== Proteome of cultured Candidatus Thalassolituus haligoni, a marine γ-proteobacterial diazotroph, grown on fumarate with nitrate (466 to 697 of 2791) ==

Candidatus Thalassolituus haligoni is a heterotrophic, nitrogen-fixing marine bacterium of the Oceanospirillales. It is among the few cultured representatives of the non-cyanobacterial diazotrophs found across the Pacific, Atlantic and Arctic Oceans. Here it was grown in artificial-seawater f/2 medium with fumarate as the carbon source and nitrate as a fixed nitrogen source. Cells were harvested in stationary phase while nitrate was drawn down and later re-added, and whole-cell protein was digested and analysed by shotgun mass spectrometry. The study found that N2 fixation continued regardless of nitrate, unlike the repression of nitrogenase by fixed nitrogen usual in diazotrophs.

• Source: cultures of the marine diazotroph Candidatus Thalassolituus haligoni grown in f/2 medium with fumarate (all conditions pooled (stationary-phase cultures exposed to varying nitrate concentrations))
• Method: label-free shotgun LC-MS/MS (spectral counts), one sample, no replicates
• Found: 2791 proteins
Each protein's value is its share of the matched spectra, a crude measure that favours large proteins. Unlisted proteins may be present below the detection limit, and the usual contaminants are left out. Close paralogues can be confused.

rank,id,protein,share (%)
466,peg408,Fumarate hydratase class II (EC 4.2.1.2),0.055
467,peg2175,C4-dicarboxylate transport transcriptional regulatory protein,0.055
468,peg3851,Alcohol dehydrogenase (EC 1.1.1.1),0.054
469,peg1861,FIG007317: Chromosome segregation protein SMC-like,0.054
470,peg2894,Phosphoribosylamine--glycine ligase (EC 6.3.4.13),0.054
471,peg3941,Methyl-accepting chemotaxis protein,0.054
472,peg2583,Phosphoglucomutase (EC 5.4.2.2),0.054
473,peg943,hypothetical protein,0.054
474,peg3991,Porphobilinogen deaminase (EC 2.5.1.61),0.054
475,peg2862,Sulfotransferase,0.053
476,peg2559,serine/threonine protein kinase,0.053
477,peg3031,Poly(A) polymerase (EC 2.7.7.19),0.053
478,peg1683,Aspartate-semialdehyde dehydrogenase (EC 1.2.1.11),0.053
479,peg1016,D-alanyl-D-alanine carboxypeptidase (EC 3.4.16.4),0.053
480,peg719,RNA-binding protein Hfq,0.053
481,peg2417,hypothetical protein,0.053
482,peg3250,Amylopullulanase (EC 3.2.1.1) / (EC 3.2.1.41),0.053
483,peg374,TonB protein,0.053
484,peg2736,Aminomethyltransferase (glycine cleavage system T protein) (EC 2.1.2.10),0.053
485,peg1880,Siroheme synthase / Precorrin-2 oxidase (EC 1.3.1.76) / Sirohydrochlorin ferrochelatase (EC 4.99.1.4) / Uroporphyrinogen-III methyltransferase (EC 2.1.1.107),0.053
486,peg1947,Soluble pyridine nucleotide transhydrogenase (EC 1.6.1.1),0.052
487,peg1231,Acetate kinase (EC 2.7.2.1),0.052
488,peg2433,"Quino(hemo)protein alcohol dehydrogenase, PQQ-dependent (EC 1.1.99.8)",0.052
489,peg681,Sensory box/GGDEF family protein,0.052
490,peg2705,"Phosphate starvation-inducible protein PhoH, predicted ATPase",0.052
491,peg1194,Anti-sigma F factor antagonist (spoIIAA-2),0.052
492,peg2838,Phosphoglucosamine mutase (EC 5.4.2.10),0.052
493,peg1510,Cytochrome c oxidase subunit CcoP (EC 1.9.3.1),0.052
494,peg1023,hypothetical protein,0.051
495,peg1865,tRNA-specific 2-thiouridylase MnmA,0.051
496,peg3682,Xaa-Pro dipeptidase,0.051
497,peg353,LemA protein,0.051
498,peg668,hypothetical protein,0.051
499,peg3896,Transaldolase (EC 2.2.1.2),0.051
500,peg3334,Putative stomatin/prohibitin-family membrane protease subunit YbbK,0.051
501,peg1208,Acyl-CoA dehydrogenase (EC 1.3.8.7),0.051
502,peg1058,Copper resistance protein B,0.05
503,peg2033,"Cobalt/zinc/cadmium efflux RND transporter, membrane fusion protein, CzcB family",0.05
504,peg216,Uroporphyrinogen III decarboxylase (EC 4.1.1.37),0.05
505,peg2502,"tolB protein precursor, periplasmic protein involved in the tonb-independent uptake of group A colicins",0.05
506,peg1783,"CRISPR-associated protein, Csy1 family",0.05
507,peg1677,Universal stress protein E,0.05
508,peg2877,FIG001943: hypothetical protein YajQ,0.05
509,peg2475,Membrane-fusion protein,0.05
510,peg1773,FIG002776: hypothetical protein,0.05
511,peg2246,Malonyl CoA-acyl carrier protein transacylase (EC 2.3.1.39),0.049
512,peg71,putative lipoprotein,0.049
513,peg3750,Phosphate transport ATP-binding protein PstB (TC 3.A.1.7.1),0.049
514,peg2112,"N-succinyl-L,L-diaminopimelate desuccinylase (EC 3.5.1.18)",0.049
515,peg1692,Amidophosphoribosyltransferase (EC 2.4.2.14),0.049
516,peg215,Invasin domain protein,0.049
517,peg1343,HtrA protease/chaperone protein,0.049
518,peg3293,Single-stranded DNA-binding protein,0.049
519,peg1071,Alpha-2-macroglobulin,0.049
520,peg1230,Phosphate acetyltransferase (EC 2.3.1.8),0.049
521,peg1465,Phosphoribosylglycinamide formyltransferase 2 (EC 2.1.2.-),0.049
522,peg2463,Cell division protein ZipA,0.049
523,peg3239,LRV (FeS)4 cluster domain protein clustered with nitrogenase cofactor synthesis,0.049
524,peg91,Topoisomerase IV subunit B (EC 5.99.1.-),0.048
525,peg3265,FIG00732814: hypothetical protein,0.048
526,peg1541,Exodeoxyribonuclease I (EC 3.1.11.1),0.048
527,peg1875,Cell division protein FtsK,0.048
528,peg755,Histidinol dehydrogenase (EC 1.1.1.23),0.048
529,peg121,Branched-chain amino acid aminotransferase (EC 2.6.1.42),0.048
530,peg1116,Urease alpha subunit (EC 3.5.1.5),0.048
531,peg2950,FIG136845: Rhodanese-related sulfurtransferase,0.048
532,peg2803,4-hydroxy-tetrahydrodipicolinate reductase (EC 1.17.1.8),0.048
533,peg2487,"ATPase, AFG1 family",0.047
534,peg285,"Lead, cadmium, zinc and mercury transporting ATPase (EC 3.6.3.3) (EC 3.6.3.5)",0.047
535,peg1762,Short-chain dehydrogenase/reductase (SDR) superfamily,0.047
536,peg350,Phosphopantetheine adenylyltransferase (EC 2.7.7.3),0.047
537,peg4013,tRNA uridine 5-carboxymethylaminomethyl modification enzyme GidA,0.047
538,peg4018,"Inner membrane protein translocase component YidC, long form",0.047
539,peg2513,"Transcriptional regulator, LysR family",0.047
540,peg269,Pyruvate carboxylase subunit A (EC 6.4.1.1),0.047
541,peg1872,Translation initiation factor 1,0.047
542,peg1399,[Protein-PII] uridylyltransferase (EC 2.7.7.59),0.047
543,peg608,Putative 5-carboxymethyl-2-hydroxymuconate semialdehyde dehydrogenase oxidoreductase protein (EC 1.2.1.60),0.046
544,peg1366,Inositol-1-monophosphatase (EC 3.1.3.25),0.046
545,peg1888,L-proline glycine betaine binding ABC transporter protein ProX (TC 3.A.1.12.1),0.046
546,peg1982,DNA repair exonuclease family protein YhaO,0.046
547,peg2825,2-isopropylmalate synthase (EC 2.3.3.13),0.046
548,peg359,Biosynthetic arginine decarboxylase (EC 4.1.1.19),0.046
549,peg3073,SSU ribosomal protein S21p,0.046
550,peg2159,Erythronate-4-phosphate dehydrogenase (EC 1.1.1.290),0.046
551,peg745,Arabinose 5-phosphate isomerase (EC 5.3.1.13),0.046
552,peg2991,V-type ATP synthase subunit A (EC 3.6.3.14),0.046
553,peg3400,Ribokinase (EC 2.7.1.15),0.046
554,peg1508,"Putative analog of CcoH, COG3198",0.046
555,peg1163,Cyclic di-GMP binding protein precursor,0.046
556,peg1512,Cytochrome c oxidase subunit CcoO (EC 1.9.3.1),0.046
557,peg2472,3-ketoacyl-CoA thiolase (EC 2.3.1.16) @ Acetyl-CoA acetyltransferase (EC 2.3.1.9),0.046
558,peg2898,Acetolactate synthase small subunit (EC 2.2.1.6),0.046
559,peg2010,HflK protein,0.045
560,peg1724,Putative mannosyl-3-phosphoglycerate phosphatase (EC 3.1.3.70),0.045
561,peg928,Cyclic AMP receptor protein,0.045
562,peg3067,TraF protein,0.045
563,peg3787,FIG146285: Diadenosine tetraphosphate (Ap4A) hydrolase and other HIT family hydrolases,0.045
564,peg789,tRNA pseudouridine 13 synthase (EC 4.2.1.-),0.045
565,peg3961,LSU m5C1962 methyltransferase RlmI,0.045
566,peg1368,Serine acetyltransferase (EC 2.3.1.30),0.045
567,peg3683,Diaminobutyrate-pyruvate aminotransferase (EC 2.6.1.46),0.045
568,peg1681,3-isopropylmalate dehydratase small subunit (EC 4.2.1.33),0.045
569,peg2386,Translation elongation factor P-related protein,0.045
570,peg3410,Iron-sulfur cluster assembly scaffold protein NifU,0.045
571,peg686,Phosphatidylserine decarboxylase (EC 4.1.1.65),0.045
572,peg926,Anthranilate phosphoribosyltransferase (EC 2.4.2.18),0.045
573,peg3938,ADP-heptose synthase (EC 2.7.-.-) / D-glycero-beta-D-manno-heptose 7-phosphate kinase,0.045
574,peg423,"TRAP-type C4-dicarboxylate transport system, periplasmic component",0.045
575,peg1721,"6-phosphogluconolactonase (EC 3.1.1.31), eukaryotic type",0.045
576,peg3943,"Type II secretory pathway, ATPase PulE/Tfp pilus assembly pathway, ATPase PilB",0.045
577,peg280,HlyD family secretion protein,0.044
578,peg1072,"Microbial collagenase, secreted (EC 3.4.24.3)",0.044
579,peg2612,"Ribonucleotide reductase of class Ia (aerobic), beta subunit (EC 1.17.4.1)",0.044
580,peg2789,hypothetical protein,0.044
581,peg2349,Exodeoxyribonuclease III (EC 3.1.11.2),0.044
582,peg3397,Zinc-regulated outer membrane receptor,0.044
583,peg3984,3-polyprenyl-4-hydroxybenzoate carboxy-lyase (EC 4.1.1.-),0.044
584,peg937,TonB-dependent receptor,0.044
585,peg2565,hypothetical protein,0.044
586,peg3706,Exodeoxyribonuclease III (EC 3.1.11.2),0.044
587,peg1096,hypothetical protein,0.043
588,peg3075,DNA primase (EC 2.7.7.-),0.043
589,peg1937,Putative protease,0.043
590,peg253,putative outermembrane protein,0.043
591,peg3776,Twitching motility protein PilT,0.043
592,peg886,Thiosulfate sulfurtransferase GlpE (EC 2.8.1.1),0.043
593,peg2589,23S rRNA (guanine-N-2-) -methyltransferase rlmL EC 2.1.1.-),0.043
594,peg2025,Multicopper oxidase,0.043
595,peg4017,GTPase and tRNA-U34 5-formylation enzyme TrmE,0.043
596,peg765,Benzoylformate decarboxylase (EC 4.1.1.7),0.043
597,peg1919,"Peptidase, U7 family",0.043
598,peg2657,Ribosomal large subunit pseudouridine synthase B (EC 4.2.1.70),0.043
599,peg905,hypothetical protein,0.043
600,peg1957,"Cobalt/zinc/cadmium efflux RND transporter, membrane fusion protein, CzcB family",0.043
601,peg2150,hypothetical protein,0.043
602,peg2255,Sensory box histidine kinase/response regulator,0.043
603,peg148,"Transcriptional regulator, IclR family",0.043
604,peg1774,Cytochrome c551 peroxidase (EC 1.11.1.5),0.043
605,peg1702,"Oxidoreductase, aldo/keto reductase family",0.043
606,peg655,Cytochrome c heme lyase subunit CcmH,0.043
607,peg864,Transcription termination protein NusB,0.042
608,peg1942,hypothetical protein,0.042
609,peg1311,Lipid A export ATP-binding/permease protein MsbA,0.042
610,peg1576,Outer membrane protein (porin),0.042
611,peg724,ATP phosphoribosyltransferase regulatory subunit (EC 2.4.2.17),0.042
612,peg643,"Coproporphyrinogen III oxidase, oxygen-independent (EC 1.3.99.22)",0.042
613,peg458,Phenylacetic acid degradation operon negative regulatory protein PaaX,0.042
614,peg313,Adenosylmethionine-8-amino-7-oxononanoate aminotransferase (EC 2.6.1.62),0.042
615,peg2719,UDP-N-acetylmuramate--alanine ligase (EC 6.3.2.8),0.042
616,peg853,Response regulator,0.042
617,peg2738,Glycine dehydrogenase [decarboxylating] (glycine cleavage system P protein) (EC 1.4.4.2),0.042
618,peg1137,DNA recombination protein RmuC,0.042
619,peg3385,LSU ribosomal protein L10p (P0),0.042
620,peg2395,DNA polymerase III subunits gamma and tau (EC 2.7.7.7),0.041
621,peg2857,dTDP-4-dehydrorhamnose reductase (EC 1.1.1.133),0.041
622,peg3359,LSU ribosomal protein L29p (L35e),0.041
623,peg370,Aspartate carbamoyltransferase (EC 2.1.3.2),0.041
624,peg2915,4-hydroxy-3-methylbut-2-enyl diphosphate reductase (EC 1.17.1.2),0.041
625,peg1725,"D-glycerate 3-kinase (EC 2.7.1.31), plant type",0.041
626,peg206,Type IV pilus biogenesis protein PilN,0.041
627,peg2258,2-methylcitrate synthase (EC 2.3.3.5),0.041
628,peg1109,"Urea ABC transporter, urea binding protein",0.041
629,peg1529,"Predicted L-lactate dehydrogenase, Iron-sulfur cluster-binding subunit YkgF",0.041
630,peg2806,Heat shock protein GrpE,0.04
631,peg252,23S rRNA (guanosine-2'-O-) -methyltransferase rlmB (EC 2.1.1.-),0.04
632,peg3249,Glucose-1-phosphate adenylyltransferase (EC 2.7.7.27),0.04
633,peg2052,Electron transfer flavoprotein-ubiquinone oxidoreductase (EC 1.5.5.1),0.04
634,peg2636,hypothetical protein,0.04
635,peg2849,"Capsular polysaccharide synthesis enzyme CpsC, polysaccharide export",0.04
636,peg1073,hypothetical protein,0.04
637,peg2971,"2-pyrone-4,6-dicarboxylic acid hydrolase",0.04
638,peg2884,Type IV fimbrial assembly protein PilC,0.039
639,peg1491,50S ribosomal subunit maturation GTPase RbgA (B. subtilis YlqF),0.039
640,peg2231,"CRISPR-associated protein, Cse4 family",0.039
641,peg2332,Phytoene dehydrogenase and related proteins,0.039
642,peg3094,"TRAP-type C4-dicarboxylate transport system, periplasmic component",0.039
643,peg1372,Ribosomal RNA large subunit methyltransferase N (EC 2.1.1.-),0.039
644,peg2682,LppC putative lipoprotein,0.039
645,peg1449,tRNA-guanine transglycosylase (EC 2.4.2.29),0.039
646,peg1242,3-methylmercaptopropionyl-CoA ligase (DmdB),0.039
647,peg1347,GTP-binding protein Era,0.039
648,peg94,Sigma-70 factor,0.039
649,peg1918,SCP-2 sterol transfer family protein,0.039
650,peg3939,ADP-L-glycero-D-manno-heptose-6-epimerase (EC 5.1.3.20),0.039
651,peg2291,ATP-dependent RNA helicase HrpA (EC 3.6.4.13),0.039
652,peg2543,Electron transport complex protein RnfC,0.039
653,peg501,"FIG006126: DNA helicase, restriction/modification system component YeeB",0.039
654,peg3681,Succinate-semialdehyde dehydrogenase,0.039
655,peg2637,Phosphoribosylformylglycinamidine cyclo-ligase (EC 6.3.3.1),0.039
656,peg703,3'-to-5' oligoribonuclease (orn),0.039
657,peg2808,Ferric uptake regulation protein FUR,0.039
658,peg3854,N-ethylmaleimide reductase (EC 1.-.-.-),0.039
659,peg726,Signal peptidase I (EC 3.4.21.89),0.039
660,peg40,"Uncharacterized protein with LysM domain, COG1652",0.039
661,peg3976,"RND efflux system, outer membrane lipoprotein CmeC",0.039
662,peg2997,V-type ATP synthase subunit B (EC 3.6.3.14),0.038
663,peg1641,"ATPase associated with various cellular activities, AAA_5",0.038
664,peg2993,V-type ATP synthase subunit E (EC 3.6.3.14),0.038
665,peg360,Flavin-containing monooxygenase,0.038
666,peg2716,Cell division protein FtsA,0.038
667,peg3171,Cytoplasmic axial filament protein CafA and Ribonuclease G (EC 3.1.4.-),0.038
668,peg2692,FOG: TPR repeat,0.038
669,peg312,Succinate-semialdehyde dehydrogenase,0.038
670,peg2130,Methyl-accepting chemotaxis protein,0.038
671,peg3314,"N-succinyl-L,L-diaminopimelate aminotransferase alternative (EC 2.6.1.17)",0.038
672,peg1738,hypothetical protein,0.038
673,peg394,"5,10-methylenetetrahydrofolate reductase (EC 1.5.1.20)",0.038
674,peg2556,"Nitrate ABC transporter, permease protein",0.038
675,peg1028,tRNA (Guanine37-N1) -methyltransferase (EC 2.1.1.31),0.037
676,peg402,Phosphogluconate dehydratase (EC 4.2.1.12),0.037
677,peg3986,Small-conductance mechanosensitive channel,0.037
678,peg328,ABC transporter ATP-binding protein,0.037
679,peg2059,Methylenetetrahydrofolate dehydrogenase (NADP+) (EC 1.5.1.5) / Methenyltetrahydrofolate cyclohydrolase (EC 3.5.4.9),0.037
680,peg590,Selenoprotein O and cysteine-containing homologs,0.037
681,peg1332,"TPR domain protein, putative component of TonB system",0.037
682,peg2591,Dihydroorotate dehydrogenase (EC 1.3.3.1),0.037
683,peg2786,Porin precursor,0.037
684,peg2032,Cobalt-zinc-cadmium resistance protein CzcA,0.037
685,peg1780,hypothetical protein,0.037
686,peg2568,Phosphoribosylaminoimidazole carboxylase ATPase subunit (EC 4.1.1.21),0.037
687,peg1720,Glucose-6-phosphate 1-dehydrogenase (EC 1.1.1.49),0.037
688,peg2864,putative deacetylase sulfotransferase,0.037
689,peg2985,FIG00564975: hypothetical protein,0.037
690,peg528,FIG002188: hypothetical protein,0.037
691,peg1174,3-oxoacyl-[acyl-carrier protein] reductase (EC 1.1.1.100),0.037
692,peg1804,Medium-chain-fatty-acid--CoA ligase (EC 6.2.1.-),0.037
693,peg1509,"Type cbb3 cytochrome oxidase biogenesis protein CcoG, involved in Cu oxidation",0.037
694,peg2430,tRNA (Uracil54-C5-)-methyltransferase (EC 2.1.1.35),0.036
695,peg197,Imidazole glycerol phosphate synthase amidotransferase subunit (EC 2.4.2.-),0.036
696,peg1714,Pyridoxamine 5'-phosphate oxidase (EC 1.4.3.5),0.036
697,peg3784,Ubiquinone biosynthesis monooxygenase UbiB,0.036